# E3 ubiquitin-protein ligase (ctrip), Drosophila melanogaster

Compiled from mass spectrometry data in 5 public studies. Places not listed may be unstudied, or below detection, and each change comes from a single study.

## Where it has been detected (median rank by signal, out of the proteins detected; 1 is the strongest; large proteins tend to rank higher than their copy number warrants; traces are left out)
testis — #850 of 5700 (1 study)
S2R+ cells — #2700 of 4300 (1 study)
prepupa — #4500 of 6900 (1 study)

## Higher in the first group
P. entomophila infection (16 h) vs uninfected, in dissected guts of adult female Drosophila melanogaster: 1.7× (n=5)

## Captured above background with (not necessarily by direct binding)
Cmb:GFP with GFP nanobody-TurboID vs flies without Cmb:GFP, in streptavidin pull-downs from testes lysates of Drosophila expressing GFP nanobody-TurboID: quantified only in Cmb:GFP (n=3)